== Amuc_1642 Enoyl-[acyl-carrier-protein] reductase in Akkermansia muciniphila [B2UM18] ==

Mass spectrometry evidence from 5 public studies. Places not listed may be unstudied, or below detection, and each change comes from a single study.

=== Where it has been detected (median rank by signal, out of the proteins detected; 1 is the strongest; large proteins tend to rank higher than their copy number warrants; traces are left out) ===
cultured cells; rank 120 of 710 (3 studies, 18 to 160)
feces (Mus musculus with Bacteroides caecimuris with Akkermansia muciniphila); rank 570 of 3900 (1 study)

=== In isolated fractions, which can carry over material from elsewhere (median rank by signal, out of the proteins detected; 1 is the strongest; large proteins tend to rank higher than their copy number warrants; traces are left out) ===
cultured cells, EV-free supernatant; rank 18 of 1000 (1 study)
cultured cells, extracellular vesicles; rank 49 of 1200 (1 study)

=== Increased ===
feces of gnotobiotic mice colonized with Bacteroides caecimuris; added Akkermansia muciniphila vs Bacteroides caecimuris alone, in control mice: quantified only in wild type, +Akkermansia (n=6)

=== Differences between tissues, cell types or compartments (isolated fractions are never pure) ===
secreted fractions of Akkermansia muciniphila culture medium; extracellular vesicles vs EV-free supernatant: 2.6× lower (n=3)